== Ugt2b17 UDP-glucuronosyltransferase 2B17 in Rattus norvegicus ==

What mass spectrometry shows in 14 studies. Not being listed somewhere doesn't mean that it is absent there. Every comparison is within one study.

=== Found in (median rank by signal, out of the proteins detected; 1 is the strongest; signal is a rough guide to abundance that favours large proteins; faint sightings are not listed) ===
- primary hepatocytes: rank 10 of 2200 (1 study)
- liver: rank 220 of 2800 (11 studies, middle half 54 to 710)
- liver microtissues: rank 560 of 880 (1 study)
- kidney: rank 1400 of 2800 (2 studies, 1100 to 1700)

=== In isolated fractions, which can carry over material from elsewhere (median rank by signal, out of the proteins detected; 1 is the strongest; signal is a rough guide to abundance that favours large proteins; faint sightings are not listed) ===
- liver, microsomes: rank 120 of 5400 (1 study)

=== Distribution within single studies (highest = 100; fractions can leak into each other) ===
- liver 100, kidney 2, lung 1

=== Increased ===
- 750 µM phenobarbital (72 h) vs untreated — rat 3D liver microtissues (spheroids of hepatocytes) — 2-fold (n=4)

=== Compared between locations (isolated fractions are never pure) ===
- testis vs liver, both fresh frozen — Rattus norvegicus — quantified only in liver frozen (n=4)